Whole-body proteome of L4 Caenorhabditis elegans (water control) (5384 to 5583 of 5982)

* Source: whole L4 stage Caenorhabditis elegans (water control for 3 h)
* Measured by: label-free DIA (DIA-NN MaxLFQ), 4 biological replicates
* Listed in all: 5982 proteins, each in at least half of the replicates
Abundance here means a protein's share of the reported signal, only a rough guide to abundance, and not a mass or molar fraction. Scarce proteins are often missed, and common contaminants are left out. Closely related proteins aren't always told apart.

rank	gene_or_accession	protein_name	amount (ppm)	seen_in
5384	nas-14	Zinc metalloproteinase nas-14	5.1	3/4
5385	Y41D4B.4a		5	4/4
5386	C47A4.5		5	4/4
5387	F41H10.11	Vacuolar fusion protein MON1 homolog	5	2/4
5388	K01C8.7a		5	4/4
5389	ndc-80	Kinetochore protein ndc-80	5	4/4
5390	Y51F10.3a	EGF-like domain-containing protein	5	3/4
5391	wdr-20	WD repeat-containing protein 20 homolog	5	4/4
5392	nhr-47	Nuclear hormone receptor family member nhr-47	5	4/4
5393	R11G10.1a	Neur_chan_memb domain-containing protein	5	4/4
5394	Y55F3AM.11	Methyltranfer_dom domain-containing protein	5	4/4
5395	Y34B4A.4a		5	4/4
5396	let-49	Mediator of RNA polymerase II transcription subunit 7	5	4/4
5397	lgg-2	Protein lgg-2	4.9	3/4
5398	Y40B1A.3c	WW domain-containing protein	4.9	4/4
5399	F39H12.4		4.9	3/4
5400	F09F7.5a	CRIB domain-containing protein	4.9	4/4
5401	F56A8.5	F-box domain-containing protein	4.9	4/4
5402	T03D8.3	Neuroendocrine protein 7B2	4.9	4/4
5403	R06F6.8	Guanine nucleotide exchange factor subunit R06F6.8	4.9	3/4
5404	T09A12.2b	Glutathione peroxidase	4.9	3/4
5405	C50H11.15	Cytochrome P450 family	4.9	4/4
5406	ape-1	Apoptotic enhancer 1 protein	4.9	4/4
5407	K12D12.5	RNase H type-1 domain-containing protein	4.9	3/4
5408	mig-5	Segment polarity protein dishevelled homolog mig-5	4.9	3/4
5409	F13D2.1a	A2M domain-containing protein	4.9	4/4
5410	Y73B6BL.39	G_PROTEIN_RECEP_F1_2 domain-containing protein	4.9	2/4
5411	pxf-1	Rap guanine nucleotide exchange factor	4.9	4/4
5412	T27F7.1		4.9	4/4
5413	F25B4.9	C-type lectin domain-containing protein	4.8	4/4
5414	epg-6	Ectopic P granules protein 6	4.8	4/4
5415	W04G3.6d	STAS domain-containing protein	4.8	3/4
5416	F41F3.4	Col_cuticle_N domain-containing protein	4.8	3/4
5417	figl-1	Fidgetin-like protein 1	4.8	4/4
5418	sep-1	Separin homolog sep-1	4.8	3/4
5419	C23F12.4		4.8	3/4
5420	K07E3.7c	Cation-transporting ATPase	4.8	4/4
5421	F45E12.5a	60S ribosomal protein L23	4.8	4/4
5422	apc-2	Anaphase-promoting complex subunit 2	4.8	3/4
5423	ZC373.4	Protein kinase domain-containing protein	4.8	4/4
5424	ZC123.3a		4.8	4/4
5425	C33F10.7a	Beta-lactamase domain-containing protein	4.8	4/4
5426	T22B11.4c	Protein kinase domain-containing protein	4.8	3/4
5427	R07E4.5		4.8	4/4
5428	E02H9.3a		4.8	4/4
5429	C04F12.8		4.8	4/4
5430	C45E5.6a		4.7	4/4
5431	F23D12.11		4.7	4/4
5432	lin-45	Raf homolog serine/threonine-protein kinase	4.7	3/4
5433	hap-1	Inosine triphosphate pyrophosphatase	4.7	4/4
5434	T04C9.6a	Moesin\/ezrin\/radixin homolog 1	4.7	4/4
5435	C35E7.10	Tyrosine-protein kinase	4.7	4/4
5436	T22F7.3		4.7	3/4
5437	Y54G2A.39b	C-type lectin domain-containing protein	4.7	4/4
5438	Y119D3B.11		4.7	3/4
5439	rrc-1	GTPase-activating protein rrc-1	4.7	4/4
5440	let-23	Receptor tyrosine-protein kinase let-23	4.7	3/4
5441	rpb-10	DNA-directed RNA polymerases I, II, and III subunit RPABC5	4.7	4/4
5442	C32E8.5	FHA domain-containing protein	4.7	4/4
5443	Y108G3AL.2	Pre-mRNA-splicing factor 38	4.7	4/4
5444	tdpo-1	Probable tyrosyl-DNA phosphodiesterase	4.7	4/4
5445	F52H2.2a		4.6	4/4
5446	F21H11.2a	Fry_C domain-containing protein	4.6	4/4
5447	cyy-1	Cyclin-Y	4.6	4/4
5448	C26F1.7a	HIT domain-containing protein	4.6	3/4
5449	R03E9.3a		4.6	4/4
5450	Y39A1C.2	HECT-type E3 ubiquitin transferase	4.6	2/4
5451	mab-21	Protein male abnormal 21	4.6	4/4
5452	F19C7.2		4.6	4/4
5453	M7.2a	Kinesin light chain	4.6	4/4
5454	C42C1.7a	Acyl_transf_3 domain-containing protein	4.6	4/4
5455	F59E12.9		4.6	4/4
5456	T20D3.3a		4.6	4/4
5457	let-765	Protein strawberry notch homolog	4.6	4/4
5458	F22D6.10	Col_cuticle_N domain-containing protein	4.6	3/4
5459	Y32F6B.3		4.6	4/4
5460	F27D9.8	PDZ domain-containing protein	4.6	4/4
5461	acdh-6	Probable acyl-CoA dehydrogenase 6	4.6	3/4
5462	Y55B1BR.4		4.5	3/4
5463	C25G6.3		4.5	4/4
5464	F43E2.2	RPOL4c domain-containing protein	4.5	4/4
5465	mdt-29	Mediator of RNA polymerase II transcription subunit 29	4.5	4/4
5466	F08B12.1		4.5	4/4
5467	W06H8.8k	Titin homolog	4.5	4/4
5468	T19B10.8	GPI inositol-deacylase	4.5	2/4
5469	cubn-1	Cubilin homolog	4.5	3/4
5470	Y49A3A.3	tRNA:m(4)X modification enzyme TRM13	4.5	4/4
5471	lin-18	Inactive tyrosine-protein kinase RYK	4.5	2/4
5472	pid-4	Protein pid-4	4.5	3/4
5473	T10H9.8	EF-hand domain-containing protein	4.5	4/4
5474	lgg-1	Protein lgg-1	4.5	2/4
5475	T10D4.3	GH18 domain-containing protein	4.5	4/4
5476	nas-9	Zinc metalloproteinase nas-9	4.5	4/4
5477	snpc-4	snRNA-activating protein complex subunit 4 homolog	4.4	3/4
5478	rec-8	Meiotic recombination protein rec-8	4.4	4/4
5479	Y37E11AL.3		4.4	3/4
5480	Y71F9B.9a		4.4	3/4
5481	Y54E5A.7a		4.4	3/4
5482	plc-3	1-phosphatidylinositol 4,5-bisphosphate phosphodiesterase gamma plc-3	4.4	4/4
5483	C49A9.3		4.4	4/4
5484	tut-2	Cytoplasmic tRNA 2-thiolation protein 2	4.4	3/4
5485	C18A11.3		4.4	2/4
5486	F52G3.1	BAT2_N domain-containing protein	4.4	4/4
5487	mlk-1	Mitogen-activated protein kinase kinase kinase mlk-1	4.4	4/4
5488	M01A10.1		4.4	2/4
5489	W02G9.3	THUMP domain-containing protein	4.3	2/4
5490	T26A8.4		4.3	3/4
5491	F47G6.2	AMP-binding domain-containing protein	4.3	3/4
5492	Y48G1C.4a	CDP-diacylglycerol--glycerol-3-phosphate 3-phosphatidyltransferase	4.3	2/4
5493	M28.8		4.3	4/4
5494	sas-6	Spindle assembly abnormal protein 6	4.3	4/4
5495	mre-11	Double-strand break repair protein mre-11	4.3	4/4
5496	F08D12.7		4.3	3/4
5497	C42D8.1		4.3	3/4
5498	ZK637.14	Uncharacterized RING finger protein ZK637.14	4.3	4/4
5499	F45E6.3	Rab-GAP TBC domain-containing protein	4.3	3/4
5500	air-2	Aurora/IPL1-related protein kinase 2	4.3	4/4
5501	crn-4	3'-5' exonuclease crn-4	4.2	4/4
5502	C16C8.16	Ubiquitin-like domain-containing protein	4.2	2/4
5503	C35A11.4	MFS domain-containing protein	4.2	4/4
5504	K02E10.1		4.2	3/4
5505	T07F10.1a	Aminopeptidase	4.2	3/4
5506	sax-3	Protein sax-3	4.2	4/4
5507	anmt-1	Nicotinamide N-methyltransferase	4.2	4/4
5508	K10F12.4a	GST N-terminal domain-containing protein	4.2	4/4
5509	F32B5.7a		4.2	3/4
5510	lin-28	Protein lin-28	4.2	4/4
5511	inx-3	Innexin-3	4.2	2/4
5512	Y53F4B.23		4.2	4/4
5513	smg-1	Serine/threonine-protein kinase smg-1	4.2	4/4
5514	lem-4	Ankyrin repeat and LEM domain-containing protein 2 homolog	4.2	4/4
5515	egl-27	Egg-laying defective protein 27	4.1	3/4
5516	F09G2.8	Probable phospholipase D F09G2.8	4.1	3/4
5517	sor-1	Sop-2-related protein 1	4.1	4/4
5518	W01A8.5		4.1	4/4
5519	Y42G9A.6a	ABC transporter domain-containing protein	4.1	2/4
5520	nac-1	Sodium-dependent low-affinity dicarboxylate transporter 1	4.1	2/4
5521	F46H5.4		4.1	2/4
5522	mtm-6	Phosphatidylinositol-3,5-bisphosphate 3-phosphatase MTMR6	4.1	3/4
5523	Y110A7A.11	Vesicle transport protein USE1	4.1	2/4
5524	R13F6.1		4.1	2/4
5525	C16C8.18		4.1	2/4
5526	rol-3	Protein roller-3	4.1	3/4
5527	Y18H1A.9	ShKT domain-containing protein	4.1	3/4
5528	F56A6.2a		4.1	4/4
5529	C34E11.3a		4.1	4/4
5530	F26A1.13	Smr domain-containing protein	4.1	4/4
5531	memb-1	Golgi SNAP receptor complex member 2 homolog memb-1	4	4/4
5532	T04C4.1a		4	3/4
5533	Y11D7A.14	Myosin motor domain-containing protein	4	4/4
5534	pst-2	Adenosine 3'-phospho 5'-phosphosulfate transporter 2	4	4/4
5535	Y48E1B.17	PIG-P domain-containing protein	4	3/4
5536	fut-1	Alpha-(1,3)-fucosyltransferase fut-1	4	4/4
5537	T24B8.2		4	4/4
5538	F32D8.10	G_PROTEIN_RECEP_F1_2 domain-containing protein	4	4/4
5539	F26F4.9a	Glutaredoxin domain-containing protein	4	2/4
5540	Y95B8A.11a		4	4/4
5541	cnnm-2	Metal transporter cnnm-2	4	2/4
5542	CD4.7b	HIT-type domain-containing protein	4	3/4
5543	K11E4.2	SH2 domain-containing protein	4	3/4
5544	F42A9.1a	Diacylglycerol kinase	4	3/4
5545	Y50D4A.4a	Mic1 domain-containing protein	4	3/4
5546	tag-124	Probable tRNA pseudouridine synthase tag-124	4	4/4
5547	K07A1.17		3.9	3/4
5548	C49C3.7		3.9	3/4
5549	Y39A3CL.6	PDGF_2 domain-containing protein	3.9	4/4
5550	rde-10	RNA interference defective protein 10	3.9	4/4
5551	Y116A8C.13a		3.9	2/4
5552	C10C6.1a	Non-specific serine\/threonine protein kinase	3.9	3/4
5553	Y58A7A.4	IBR domain-containing protein	3.9	2/4
5554	K03H1.13a	Fucokinase domain-containing protein	3.9	3/4
5555	Y40G12A.2	Ubiquitin carboxyl-terminal hydrolase	3.9	3/4
5556	gpcp-1	Putative glycerophosphocholine phosphodiesterase GPCPD1 homolog 1	3.9	3/4
5557	vps-33.2	Vacuolar protein sorting-associated protein 33B	3.9	4/4
5558	C34C12.2		3.9	4/4
5559	F16B12.6		3.9	4/4
5560	T12B3.2	MFS domain-containing protein	3.9	4/4
5561	F35G2.5a		3.9	4/4
5562	C50B6.7	Alpha-amylase	3.9	3/4
5563	ceh-20	Homeobox protein ceh-20	3.8	4/4
5564	F18F11.1		3.8	3/4
5565	M04B2.3		3.8	4/4
5566	Y48G1A.1		3.8	2/4
5567	R13A5.1d	PKD_channel domain-containing protein	3.8	4/4
5568	F49D11.6		3.8	2/4
5569	ZK121.2	R3H domain-containing protein	3.8	4/4
5570	F02D8.4	Peptidase_M14 domain-containing protein	3.8	4/4
5571	sumv-2	Protein sumv-2	3.8	4/4
5572	C54G4.7		3.8	3/4
5573	E04F6.15		3.8	3/4
5574	sma-9	Transcription factor sma-9	3.8	4/4
5575	F58B3.3		3.8	3/4
5576	F54D5.11	Transcription initiation factor IIE subunit beta	3.8	4/4
5577	brc-2	DNA repair protein brc-2	3.8	4/4
5578	gpr-2/gpr-1	G-protein regulator 2	3.8	4/4
5579	C30G4.4c		3.7	4/4
5580	C09G4.4		3.7	4/4
5581	E04F6.6		3.7	4/4
5582	sma-2	Dwarfin sma-2	3.7	3/4
5583	ida-1	Receptor-type tyrosine-protein phosphatase-like ida-1	3.7	3/4